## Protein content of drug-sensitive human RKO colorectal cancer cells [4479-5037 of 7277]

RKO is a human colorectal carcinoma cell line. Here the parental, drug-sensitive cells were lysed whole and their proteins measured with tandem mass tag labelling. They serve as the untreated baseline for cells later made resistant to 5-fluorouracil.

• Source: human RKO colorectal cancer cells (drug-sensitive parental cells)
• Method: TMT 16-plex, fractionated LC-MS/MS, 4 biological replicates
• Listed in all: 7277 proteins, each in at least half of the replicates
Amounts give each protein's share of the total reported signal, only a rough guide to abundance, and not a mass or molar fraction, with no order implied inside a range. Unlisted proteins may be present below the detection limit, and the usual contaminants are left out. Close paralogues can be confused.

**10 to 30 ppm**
AAMDC (Mth938 domain-containing protein); ABCB8 (Mitochondrial potassium channel ATP-binding subunit); ABCD1 (ATP-binding cassette sub-family D member 1); AHCYL2 (Adenosylhomocysteinase 3); ALKBH3 (Alpha-ketoglutarate-dependent dioxygenase alkB homolog 3); AMZ2 (Archaemetzincin-2); ANKRD28 (Serine/threonine-protein phosphatase 6 regulatory ankyrin repeat subunit A); BAG1 (BAG family molecular chaperone regulator 1); BCAM (Basal cell adhesion molecule); BORCS6 (BLOC-1-related complex subunit 6); BRMS1 (Breast cancer metastasis-suppressor 1); CANT1 (Soluble calcium-activated nucleotidase 1); CDK8 (Cyclin-dependent kinase 8); CHML (Rab proteins geranylgeranyltransferase component A 2); CPNE7 (Copine-7); DHRS11 (Dehydrogenase/reductase SDR family member 11); DHX35 (Probable ATP-dependent RNA helicase DHX35); DLG3 (Disks large homolog 3); DNAJA4 (DnaJ homolog subfamily A member 4).
DTNBP1 (Dysbindin); EMC4 (ER membrane protein complex subunit 4); EP300 (Histone acetyltransferase p300); ESRP2 (Epithelial splicing regulatory protein 2); FAM210B (Protein FAM210B, mitochondrial); GPCPD1 (Glycerophosphocholine phosphodiesterase GPCPD1); GPSM1 (G-protein-signaling modulator 1); GTF2A2 (Transcription initiation factor IIA subunit 2); HAX1 (HCLS1-associated protein X-1); ING1 (Inhibitor of growth protein 1); IP6K1 (Inositol hexakisphosphate kinase 1); KANK1 (KN motif and ankyrin repeat domain-containing protein 1); KXD1 (KxDL motif-containing protein 1); LPGAT1 (Acyl-CoA:lysophosphatidylglycerol acyltransferase 1); LRRC8A (Volume-regulated anion channel subunit LRRC8A); LRRC8C (Volume-regulated anion channel subunit LRRC8C); MALT1 (Mucosa-associated lymphoid tissue lymphoma translocation protein 1); MED18 (Mediator of RNA polymerase II transcription subunit 18); METTL1 (tRNA (guanine-N(7)-)-methyltransferase).
MGAT4B (Alpha-1,3-mannosyl-glycoprotein 4-beta-N-acetylglucosaminyltransferase B); MICA (MHC class I polypeptide-related sequence A); MPZL1 (Myelin protein zero-like protein 1); NME7 (Nucleoside diphosphate kinase homolog 7); PABPC3 (Polyadenylate-binding protein 3); PLA2G4A (Cytosolic phospholipase A2); POLD2 (DNA polymerase delta subunit 2); PPP2R5A (Serine/threonine-protein phosphatase 2A 56 kDa regulatory subunit alpha isoform); PPP2R5B (Serine/threonine-protein phosphatase 2A 56 kDa regulatory subunit beta isoform); PSMB10 (Proteasome subunit beta type-10); PUS3 (tRNA pseudouridine(38/39) synthase); RAB38 (Ras-related protein Rab-38); RABEP2 (Rab GTPase-binding effector protein 2); RCE1 (CAAX prenyl protease 2); RICTOR (Rapamycin-insensitive companion of mTOR); RPP25L (Ribonuclease P protein subunit p25-like protein); RPP40 (Ribonuclease P protein subunit p40); RRAS (Ras-related protein R-Ras); RSBN1 (Lysine-specific demethylase 9).
SCAF1 (Splicing factor, arginine/serine-rich 19); SEC14L2 (SEC14-like protein 2); SLC12A9 (Solute carrier family 12 member 9); SLC15A4 (Solute carrier family 15 member 4); SLC30A7 (Zinc transporter 7); SVIL (Supervillin); TM4SF19 (Transmembrane 4 L6 family member 19); TMBIM1 (Protein lifeguard 3); TOR1B (Torsin-1B); TRAPPC10 (Trafficking protein particle complex subunit 10); TRPS1 (Zinc finger transcription factor Trps1); TSEN2 (tRNA-splicing endonuclease subunit Sen2); TUBA8 (Tubulin alpha-8 chain); USF2 (Upstream stimulatory factor 2); USP20 (Ubiquitin carboxyl-terminal hydrolase 20); WDR73 (Integrator complex assembly factor WDR73); WWC2 (Protein WWC2); XYLB (Xylulose kinase); YTHDC2 (3'-5' RNA helicase YTHDC2).
ZDHHC17 (Palmitoyltransferase ZDHHC17); ZFC3H1 (Zinc finger C3H1 domain-containing protein); ZNF593 (Zinc finger protein 593); ZNF616 (Zinc finger protein 616); ZNFX1 (NFX1-type zinc finger-containing protein 1).

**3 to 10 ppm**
ABHD17B (Alpha/beta hydrolase domain-containing protein 17B); ABI2 (Abl interactor 2); ABRAXAS1 (BRCA1-A complex subunit Abraxas 1); ACOT1 (Acyl-coenzyme A thioesterase 1); ACP6 (Lysophosphatidic acid phosphatase type 6); ACSF3 (Malonate--CoA ligase ACSF3, mitochondrial); ACSS3 (Acyl-CoA synthetase short-chain family member 3, mitochondrial); ACTBL2 (Beta-actin-like protein 2); ACTR3B (Actin-related protein 3B); ACTR8 (Actin-related protein 8); AFF4 (AF4/FMR2 family member 4); AFG2B (ATPase family gene 2 protein homolog B); AGTPBP1 (Cytosolic carboxypeptidase 1); AHNAK2 (Protein AHNAK2); AIDA (Axin interactor, dorsalization-associated protein); AIF1L (Allograft inflammatory factor 1-like); ALKBH7 (Alpha-ketoglutarate-dependent dioxygenase alkB homolog 7, mitochondrial); AP5B1 (AP-5 complex subunit beta-1); AP5S1 (AP-5 complex subunit sigma-1); APC (Adenomatous polyposis coli protein).
APOBEC3C (DNA dC->dU-editing enzyme APOBEC-3C); APPL2 (DCC-interacting protein 13-beta); ARF1 (ADP-ribosylation factor 1); ARHGAP31 (Rho GTPase-activating protein 31); ARHGEF5 (Rho guanine nucleotide exchange factor 5); ARMC9 (LisH domain-containing protein ARMC9); ARSB (Arylsulfatase B); ASAP2 (Arf-GAP with SH3 domain, ANK repeat and PH domain-containing protein 2); ASCC2 (Activating signal cointegrator 1 complex subunit 2); ASPSCR1 (Tether containing UBX domain for GLUT4); ASS1 (Argininosuccinate synthase); ASXL1 (Polycomb group protein ASXL1); ATG13 (Autophagy-related protein 13); ATN1 (Atrophin-1); ATP6V0A2 (V-type proton ATPase 116 kDa subunit a 2); AUTS2 (Autism susceptibility gene 2 protein); AVL9 (Late secretory pathway protein AVL9 homolog); B2M (Beta-2-microglobulin); B4GALT1 (Beta-1,4-galactosyltransferase 1); BACH1 (Transcription regulator protein BACH1).
BCL2L1 (Bcl-2-like protein 1); BECN1 (Beclin-1); BET1L (BET1-like protein); BMP2K (BMP-2-inducible protein kinase); BRD1 (Bromodomain-containing protein 1); BRMS1L (Breast cancer metastasis-suppressor 1-like protein); BRPF1 (Peregrin); BRWD1 (Bromodomain and WD repeat-containing protein 1); C1GALT1 (Glycoprotein-N-acetylgalactosamine 3-beta-galactosyltransferase 1); C2CD5 (C2 domain-containing protein 5); C7orf25 (UPF0415 protein C7orf25); CALCOCO1 (Calcium-binding and coiled-coil domain-containing protein 1); CAPN15 (Calpain-15); CARMIL1 (F-actin-uncapping protein LRRC16A); CASK (Peripheral plasma membrane protein CASK); CASKIN2 (Caskin-2); CBX2 (Chromobox protein homolog 2); CBX4 (E3 SUMO-protein ligase CBX4); CCDC22 (Coiled-coil domain-containing protein 22); CCN1 (CCN family member 1).
CCND3 (G1/S-specific cyclin-D3); CD276 (CD276 antigen); CDC37L1 (Hsp90 co-chaperone Cdc37-like 1); CDCA2 (Cell division cycle-associated protein 2); CDCA7L (Cell division cycle-associated 7-like protein); CDKAL1 (Threonylcarbamoyladenosine tRNA methylthiotransferase); CDKN1A (Cyclin-dependent kinase inhibitor 1); CDS2 (Phosphatidate cytidylyltransferase 2); CENPB (Major centromere autoantigen B); CENPQ (Centromere protein Q); CEP120 (Centrosomal protein of 120 kDa); CEP192 (Centrosomal protein of 192 kDa); CEP350 (Centrosome-associated protein 350); CEP41 (Centrosomal protein of 41 kDa); CERS5 (Ceramide synthase 5); CLCN3 (H(+)/Cl(-) exchange transporter 3); CLSPN (Claspin); CLU (Clusterin); CMIP (C-Maf-inducing protein); CMSS1 (Protein CMSS1).
CNOT11 (CCR4-NOT transcription complex subunit 11); CNOT4 (CCR4-NOT transcription complex subunit 4); CNTRL (Centriolin); COG3 (Conserved oligomeric Golgi complex subunit 3); COG8 (Conserved oligomeric Golgi complex subunit 8); COMMD1 (COMM domain-containing protein 1); COMMD7 (COMM domain-containing protein 7); COQ10B (Coenzyme Q-binding protein COQ10 homolog B, mitochondrial); COQ5 (2-methoxy-6-polyprenyl-1,4-benzoquinol methylase, mitochondrial); CORO2B (Coronin-2B); COX18 (Cytochrome c oxidase assembly protein COX18, mitochondrial); CPAP (Centrosomal P4.1-associated protein); CPS1 (Carbamoyl-phosphate synthase [ammonia], mitochondrial); CREBBP (CREB-binding protein); CRTC3 (CREB-regulated transcription coactivator 3); CSNK1E (Casein kinase I isoform epsilon); CSNK1G1 (Casein kinase I isoform gamma-1); CUEDC2 (CUE domain-containing protein 2); CUSTOS (Protein CUSTOS); CWC25 (Pre-mRNA-splicing factor CWC25 homolog).
CYBC1 (Cytochrome b-245 chaperone 1); CYLD (Ubiquitin carboxyl-terminal hydrolase CYLD); DCAF16 (DDB1- and CUL4-associated factor 16); DCP1B (mRNA-decapping enzyme 1B); DDHD1 (Phospholipase DDHD1); DECR2 (Peroxisomal 2,4-dienoyl-CoA reductase [(3E)-enoyl-CoA-producing]); DEGS1 (Sphingolipid delta(4)-desaturase DES1); DGKD (Diacylglycerol kinase delta); DHX34 (Probable ATP-dependent RNA helicase DHX34); DNLZ (DNL-type zinc finger protein); DNMBP (Dynamin-binding protein); DOK1 (Docking protein 1); DOT1L (Histone-lysine N-methyltransferase, H3 lysine-79 specific); DPH2 (2-(3-amino-3-carboxypropyl)histidine synthase subunit 2); DPH5 (Diphthine methyl ester synthase); DYNC2H1 (Cytoplasmic dynein 2 heavy chain 1); E2F4 (Transcription factor E2F4); EAF1 (ELL-associated factor 1); EBP (3-beta-hydroxysteroid-Delta(8),Delta(7)-isomerase); ECM1 (Extracellular matrix protein 1).
EDRF1 (Erythroid differentiation-related factor 1); EIF1 (Eukaryotic translation initiation factor 1); ELF1 (ETS-related transcription factor Elf-1); ELP5 (Elongator complex protein 5); ENAH (Protein enabled homolog); ENO3 (Beta-enolase); ENOPH1 (Enolase-phosphatase E1); EPB41L5 (Band 4.1-like protein 5); EPG5 (Ectopic P granules protein 5 homolog); EPHB4 (Ephrin type-B receptor 4); ERCC4 (DNA repair endonuclease XPF); ETNK1 (Ethanolamine kinase 1); EXO1 (Exonuclease 1); EXTL3 (Exostosin-like 3); FAM133B (Protein FAM133B); FAM168A (Protein FAM168A); FAM241B (Protein FAM241B); FARS2 (Phenylalanine--tRNA ligase, mitochondrial); FBXL6 (F-box/LRR-repeat protein 6); FCSK (L-fucose kinase).
FLVCR1 (Choline/ethanolamine transporter FLVCR1); FNDC3B (Fibronectin type III domain-containing protein 3B); FOXK2 (Forkhead box protein K2); FOXRED2 (FAD-dependent oxidoreductase domain-containing protein 2); FTSJ1 (tRNA (cytidine(32)/guanosine(34)-2'-O)-methyltransferase); FUCA1 (Tissue alpha-L-fucosidase); FZD6 (Frizzled-6); GABPB1 (GA-binding protein subunit beta-1); GALNT1 (Polypeptide N-acetylgalactosaminyltransferase 1); GALNT7 (N-acetylgalactosaminyltransferase 7); GEM (GTP-binding protein GEM); GEMIN7 (Gem-associated protein 7); GEMIN8 (Gem-associated protein 8); GET1 (Guided entry of tail-anchored proteins factor 1); GGPS1 (Geranylgeranyl pyrophosphate synthase); GLIPR1 (Glioma pathogenesis-related protein 1); GMEB1 (Glucocorticoid modulatory element-binding protein 1); GNL3L (Guanine nucleotide-binding protein-like 3-like protein); GPBP1 (Vasculin); GPN3 (GPN-loop GTPase 3).
GPX4 (Phospholipid hydroperoxide glutathione peroxidase GPX4); GRB10 (Growth factor receptor-bound protein 10); GSE1 (Genetic suppressor element 1); GTF2H2 (General transcription factor IIH subunit 2); GXYLT1 (Glucoside xylosyltransferase 1); HDAC3 (Histone deacetylase 3); HMG20B (SWI/SNF-related matrix-associated actin-dependent regulator of chromatin subfamily E member 1-related); HMGCR (3-hydroxy-3-methylglutaryl-coenzyme A reductase); HPS6 (BLOC-2 complex member HPS6); HSBP1 (Heat shock factor-binding protein 1); HSPA12A (Heat shock 70 kDa protein 12A); IFI35 (Interferon-induced 35 kDa protein); IFITM2 (Interferon-induced transmembrane protein 2); IFITM3 (Interferon-induced transmembrane protein 3); IFT172 (Intraflagellar transport protein 172 homolog); IGSF8 (Immunoglobulin superfamily member 8); IL13RA1 (Interleukin-13 receptor subunit alpha-1); IMPA2 (Inositol monophosphatase 2); INO80C (INO80 complex subunit C); INO80E (INO80 complex subunit E).
ISOC1 (Isochorismatase domain-containing protein 1); ITFG1 (T-cell immunomodulatory protein); ITGA6 (Integrin alpha-6); ITGB5 (Integrin beta-5); ITPR2 (Inositol 1,4,5-trisphosphate-gated calcium channel ITPR2); ITSN1 (Intersectin-1); JUND (Transcription factor JunD); JUP (Junction plakoglobin); KANK2 (KN motif and ankyrin repeat domain-containing protein 2); KAT2A (Histone acetyltransferase KAT2A); KAT6A (Histone acetyltransferase KAT6A); KBTBD2 (Kelch repeat and BTB domain-containing protein 2); KBTBD6 (Kelch repeat and BTB domain-containing protein 6); KCNAB2 (Voltage-gated potassium channel subunit beta-2); KCTD10 (BTB/POZ domain-containing adapter for CUL3-mediated RhoA degradation protein 3); KIAA0930 (Uncharacterized protein KIAA0930); KIF20B (Kinesin-like protein KIF20B); KLC4 (Kinesin light chain 4); KLHL18 (Kelch-like protein 18); KLHL26 (Kelch-like protein 26).
KNOP1 (Lysine-rich nucleolar protein 1); KRT87P (Putative keratin-87 protein); LACC1 (Purine nucleoside phosphorylase LACC1); LENG1 (Leukocyte receptor cluster member 1); LENG9 (Leukocyte receptor cluster member 9); LLGL2 (LLGL scribble cell polarity complex component 2); LPCAT4 (Lysophospholipid acyltransferase LPCAT4); LRCH1 (Leucine-rich repeat and calponin homology domain-containing protein 1); LRCH4 (Leucine-rich repeat and calponin homology domain-containing protein 4); MAD2L1BP (MAD2L1-binding protein); MADD (MAP kinase-activating death domain protein); MAFG (Transcription factor MafG); MAN1B1 (Endoplasmic reticulum mannosyl-oligosaccharide 1,2-alpha-mannosidase); MANEA (Glycoprotein endo-alpha-1,2-mannosidase); MAP1A (Microtubule-associated protein 1A); MAP3K2 (Mitogen-activated protein kinase kinase kinase 2); MAP4K2 (Mitogen-activated protein kinase kinase kinase kinase 2); MAP7 (Ensconsin); MASTL (Serine/threonine-protein kinase greatwall); MBD1 (Methyl-CpG-binding domain protein 1).
MBOAT2 (Membrane-bound glycerophospholipid O-acyltransferase 2); MCFD2 (Multiple coagulation factor deficiency protein 2); MCRIP1 (Mapk-regulated corepressor-interacting protein 1); MED15 (Mediator of RNA polymerase II transcription subunit 15); MED16 (Mediator of RNA polymerase II transcription subunit 16); MED22 (Mediator of RNA polymerase II transcription subunit 22); MED4 (Mediator of RNA polymerase II transcription subunit 4); METTL18 (Histidine protein methyltransferase 1 homolog); METTL2B (tRNA N(3)-cytidine methyltransferase METTL2B); METTL5 (rRNA N(6)-adenosine-methyltransferase METTL5); MICAL2 ([F-actin]-monooxygenase MICAL2); MICOS10 (MICOS complex subunit MIC10); MIEN1 (Migration and invasion enhancer 1); MIER1 (Mesoderm induction early response protein 1); MIF4GD (MIF4G domain-containing protein); MOCS2 (Molybdopterin synthase catalytic subunit); MON1B (Vacuolar fusion protein MON1 homolog B); MPDU1 (Mannose-P-dolichol utilization defect 1 protein); MRGBP (MRG/MORF4L-binding protein); MRM2 (rRNA methyltransferase 2, mitochondrial).
MRPL14 (Large ribosomal subunit protein uL14m); MRPS10 (Small ribosomal subunit protein uS10m); MTFMT (Methionyl-tRNA formyltransferase, mitochondrial); MTFR1L (Mitochondrial fission regulator 1-like); MTIF3 (Translation initiation factor IF-3, mitochondrial); MTM1 (Myotubularin); MTMR1 (Phosphatidylinositol-3-phosphate phosphatase MTMR1); MTRF1L (Peptide chain release factor 1-like, mitochondrial); MTSS2 (Protein MTSS 2); MTX3 (Metaxin-3); MUL1 (Mitochondrial ubiquitin ligase activator of NFKB 1); MVK (Mevalonate kinase); MYO10 (Unconventional myosin-X); N4BP2 (NEDD4-binding protein 2); NAA16 (N-alpha-acetyltransferase 16, NatA auxiliary subunit); NAA20 (N-alpha-acetyltransferase 20); NAXD (ATP-dependent (S)-NAD(P)H-hydrate dehydratase); NBEAL2 (Neurobeachin-like protein 2); NCOA4 (Nuclear receptor coactivator 4); NCOR2 (Nuclear receptor corepressor 2).
NDOR1 (NADPH-dependent diflavin oxidoreductase 1); NDUFA5 (NADH dehydrogenase [ubiquinone] 1 alpha subcomplex subunit 5); NECTIN2 (Nectin-2); NEK4 (Serine/threonine-protein kinase Nek4); NEK7 (Serine/threonine-protein kinase Nek7); NKAP (NF-kappa-B-activating protein); NKIRAS1 (NF-kappa-B inhibitor-interacting Ras-like protein 1); NOTCH2 (Neurogenic locus notch homolog protein 2); NR2C2 (Nuclear receptor subfamily 2 group C member 2); NRDE2 (Nuclear exosome regulator NRDE2); NRF1 (Nuclear respiratory factor 1); NRGN (Neurogranin); NSL1 (Kinetochore-associated protein NSL1 homolog); NSMCE2 (E3 SUMO-protein ligase NSE2); NT5C3B (7-methylguanosine phosphate-specific 5'-nucleotidase); NUDT12 (NAD-capped RNA hydrolase NUDT12); ODR4 (Protein odr-4 homolog); ORC5 (Origin recognition complex subunit 5); ORC6 (Origin recognition complex subunit 6); OSBPL11 (Oxysterol-binding protein-related protein 11).
OSBPL1A (Oxysterol-binding protein-related protein 1); OSTC (Oligosaccharyltransferase complex subunit OSTC); OXNAD1 (Oxidoreductase NAD-binding domain-containing protein 1); P3H3 (Prolyl 3-hydroxylase 3); P3H4 (Endoplasmic reticulum protein SC65); PALS1 (Protein PALS1); PAPOLG (Poly(A) polymerase gamma); PARP12 (Protein mono-ADP-ribosyltransferase PARP12); PBXIP1 (Pre-B-cell leukemia transcription factor-interacting protein 1); PCGF2 (Polycomb group RING finger protein 2); PCMTD2 (Protein-L-isoaspartate O-methyltransferase domain-containing protein 2); PDRG1 (p53 and DNA damage-regulated protein 1); PEX1 (Peroxisomal ATPase PEX1); PHF23 (PHD finger protein 23); PIAS4 (E3 SUMO-protein ligase PIAS4); PIGS (GPI-anchor transamidase component PIGS); PIK3CA (Phosphatidylinositol 4,5-bisphosphate 3-kinase catalytic subunit alpha isoform); PIP4K2A (Phosphatidylinositol 5-phosphate 4-kinase type-2 alpha); PIP5K1A (Phosphatidylinositol 4-phosphate 5-kinase type-1 alpha); PIR (Pirin).
PITPNM1 (Membrane-associated phosphatidylinositol transfer protein 1); PKP4 (Plakophilin-4); PLAU (Urokinase-type plasminogen activator); PLBD1 (Phospholipase B-like 1); PLEKHF2 (Pleckstrin homology domain-containing family F member 2); PODXL (Podocalyxin); POLA2 (DNA polymerase alpha subunit B); POLR2K (DNA-directed RNA polymerases I, II, and III subunit RPABC4); POTEI (POTE ankyrin domain family member I); PPFIA3 (Liprin-alpha-3); PPP1R12C (Protein phosphatase 1 regulatory subunit 12C); PPP1R14B (Protein phosphatase 1 regulatory subunit 14B); PPP1R2 (Protein phosphatase inhibitor 2); PPP1R35 (Protein phosphatase 1 regulatory subunit 35); PPP2R5C (Serine/threonine-protein phosphatase 2A 56 kDa regulatory subunit gamma isoform); PPP3CB (Serine/threonine-protein phosphatase 2B catalytic subunit beta isoform); PPT2 (Lysosomal thioesterase PPT2); PRXL2B (Prostamide/prostaglandin F synthase); PSMB9 (Proteasome subunit beta type-9); PSMG3 (Proteasome assembly chaperone 3).
PTCD2 (Pentatricopeptide repeat-containing protein 2, mitochondrial); PTPMT1 (Phosphatidylglycerophosphatase and protein-tyrosine phosphatase 1); PTPN3 (Tyrosine-protein phosphatase non-receptor type 3); PTPRA (Receptor-type tyrosine-protein phosphatase alpha); PTTG1IP (Pituitary tumor-transforming gene 1 protein-interacting protein); Q6ZSR9 (Uncharacterized protein FLJ45252); R3HCC1L (Coiled-coil domain-containing protein R3HCC1L); R3HDM1 (R3H domain-containing protein 1); RAB12 (Ras-related protein Rab-12); RAI1 (Retinoic acid-induced protein 1); RASAL3 (RAS protein activator like-3); RAVER2 (Ribonucleoprotein PTB-binding 2); RBKS (Ribokinase); RBSN (Rabenosyn-5); RECQL4 (ATP-dependent DNA helicase Q4); RELB (Transcription factor RelB); RFX1 (MHC class II regulatory factor RFX1); RLF (Zinc finger protein Rlf); RNASEH1 (Ribonuclease H1); RNASET2 (Ribonuclease T2).
RNF14 (E3 ubiquitin-protein ligase RNF14); RNF170 (E3 ubiquitin-protein ligase RNF170); RPA3 (Replication protein A 14 kDa subunit); RUNX1 (Runt-related transcription factor 1); RWDD4 (RWD domain-containing protein 4); SAR1B (Small COPII coat GTPase SAR1B); SATB2 (DNA-binding protein SATB2); SEC14L4 (SEC14-like protein 4); SEC24A (Protein transport protein Sec24A); SELENOS (Selenoprotein S); SENP2 (Sentrin-specific protease 2); SERINC3 (Serine incorporator 3); SETMAR (Histone-lysine N-methyltransferase SETMAR); SGF29 (SAGA-associated factor 29); SH2D4A (SH2 domain-containing protein 4A); SIRT5 (NAD-dependent protein deacylase sirtuin-5, mitochondrial); SKIC3 (Superkiller complex protein 3); SLC12A7 (Solute carrier family 12 member 7); SLC25A17 (Peroxisomal membrane protein PMP34); SLC29A1 (Equilibrative nucleoside transporter 1).
SLC33A1 (Acetyl-coenzyme A transporter 1); SLC35A4 (SLC35A4 upstream open reading frame protein); SLC44A1 (Choline transporter-like protein 1); SLC7A11 (Cystine/glutamate transporter); SLC7A6OS (Probable RNA polymerase II nuclear localization protein SLC7A6OS); SLCO4A1 (Solute carrier organic anion transporter family member 4A1); SMAD4 (Mothers against decapentaplegic homolog 4); SMAD5 (Mothers against decapentaplegic homolog 5); SMARCD1 (SWI/SNF-related matrix-associated actin-dependent regulator of chromatin subfamily D member 1); SMDT1 (Essential MCU regulator, mitochondrial); SMIM13 (Small integral membrane protein 13); SMYD4 (Protein-lysine N-methyltransferase SMYD4); SNIP1 (Smad nuclear-interacting protein 1); SNX30 (Sorting nexin-30); SORBS1 (Sorbin and SH3 domain-containing protein 1); SORT1 (Sortilin); SP2 (Transcription factor Sp2); SPNS1 (Protein spinster homolog 1); SPPL2A (Signal peptide peptidase-like 2A); SRC (Proto-oncogene tyrosine-protein kinase Src).
SREBF1 (Sterol regulatory element-binding protein 1); SRPK2 (SRSF protein kinase 2); SRR (Serine racemase); ST6GALNAC4 (Alpha-N-acetyl-neuraminyl-2,3-beta-galactosyl-1,3-N-acetyl-galactosaminide alpha-2,6-sialyltransferase); STK11 (Serine/threonine-protein kinase STK11); STK25 (Serine/threonine-protein kinase 25); STRIP1 (Striatin-interacting protein 1); STX6 (Syntaxin-6); STXBP5 (Syntaxin-binding protein 5); SUMF1 (Formylglycine-generating enzyme); SUN1 (SUN domain-containing protein 1); SURF2 (Surfeit locus protein 2); SYNJ1 (Synaptojanin-1); SYVN1 (E3 ubiquitin-protein ligase synoviolin); TAF3 (Transcription initiation factor TFIID subunit 3); TAF5 (Transcription initiation factor TFIID subunit 5); TANC1 (Protein TANC1); TANGO6 (Transport and Golgi organization protein 6 homolog); TBC1D10A (TBC1 domain family member 10A); TBC1D22B (TBC1 domain family member 22B).
TCF12 (Transcription factor 12); TERF1 (Telomeric repeat-binding factor 1); TFAP4 (Transcription factor AP-4); TFDP1 (Transcription factor Dp-1); TFE3 (Transcription factor E3); THTPA (Thiamine-triphosphatase); TIPIN (TIMELESS-interacting protein); TM9SF1 (Transmembrane 9 superfamily member 1); TMEM160 (Transmembrane protein 160); TMEM179B (Transmembrane protein 179B); TMEM263 (Transmembrane protein 263); TMEM59 (Transmembrane protein 59); TOR1A (Torsin-1A); TRAF6 (TNF receptor-associated factor 6); TRAF7 (E3 ubiquitin-protein ligase TRAF7); TRAPPC13 (Trafficking protein particle complex subunit 13); TRAPPC6B (Trafficking protein particle complex subunit 6B); TRIM3 (Tripartite motif-containing protein 3); TRIT1 (tRNA dimethylallyltransferase); TRMT13 (tRNA:m(4)X modification enzyme TRM13 homolog).
TRMU (Mitochondrial tRNA-specific 2-thiouridylase 1); TRPC4AP (Short transient receptor potential channel 4-associated protein); TSC22D2 (TSC22 domain family protein 2); TSEN54 (tRNA-splicing endonuclease subunit Sen54); TTC12 (Tetratricopeptide repeat protein 12); TTC19 (Tetratricopeptide repeat protein 19, mitochondrial); TTL (Tubulin--tyrosine ligase); TTYH3 (Protein tweety homolog 3); TUBB1 (Tubulin beta-1 chain); TUBGCP6 (Gamma-tubulin complex component 6); TUSC1 (Tumor suppressor candidate gene 1 protein); TVP23C (Golgi apparatus membrane protein TVP23 homolog C); TYSND1 (Peroxisomal leader peptide-processing protease); TYW1 (S-adenosyl-L-methionine-dependent tRNA 4-demethylwyosine synthase TYW1); UBAP1 (Ubiquitin-associated protein 1); UBE2B (Ubiquitin-conjugating enzyme E2 B); UBE2C (Ubiquitin-conjugating enzyme E2 C); UBE2D1 (Ubiquitin-conjugating enzyme E2 D1); UBE2F (NEDD8-conjugating enzyme UBE2F); UBE2J1 (Ubiquitin-conjugating enzyme E2 J1).
UBR2 (E3 ubiquitin-protein ligase UBR2); UFSP2 (Ufm1-specific protease 2); UNK (RING finger protein unkempt homolog); USP16 (Ubiquitin carboxyl-terminal hydrolase 16); USP22 (Ubiquitin carboxyl-terminal hydrolase 22); VAMP8 (Vesicle-associated membrane protein 8); VEZF1 (Vascular endothelial zinc finger 1); VEZT (Vezatin); VHL (von Hippel-Lindau disease tumor suppressor); VTI1A (Vesicle transport through interaction with t-SNAREs homolog 1A); WASF1 (Actin-binding protein WASF1); WBP2 (WW domain-binding protein 2); WDFY1 (WD repeat and FYVE domain-containing protein 1); WDR11 (WD repeat-containing protein 11); WDR13 (WD repeat-containing protein 13); WDR41 (WD repeat-containing protein 41); WDR81 (WD repeat-containing protein 81); WLS (Protein wntless homolog); WRN (Bifunctional 3'-5' exonuclease/ATP-dependent helicase WRN); WWP1 (NEDD4-like E3 ubiquitin-protein ligase WWP1).
YIF1B (Protein YIF1B); YOD1 (Ubiquitin thioesterase OTU1); ZBED1 (E3 SUMO-protein ligase ZBED1); ZBTB8OS (Protein archease); ZC3H3 (Zinc finger CCCH domain-containing protein 3); ZC3HAV1L (Zinc finger CCCH-type antiviral protein 1-like); ZCCHC4 (rRNA N(6)-adenosine-methyltransferase ZCCHC4); ZDHHC20 (Palmitoyltransferase ZDHHC20); ZER1 (Protein zer-1 homolog); ZFP91 (E3 ubiquitin-protein ligase ZFP91); ZHX2 (Zinc fingers and homeoboxes protein 2); ZKSCAN8 (Zinc finger protein with KRAB and SCAN domains 8); ZNF121 (Zinc finger protein 121); ZNF22 (Zinc finger protein 22); ZNF316 (Zinc finger protein 316); ZNF48 (Zinc finger protein 48); ZNF618 (Zinc finger protein 618); ZNF644 (Zinc finger protein 644).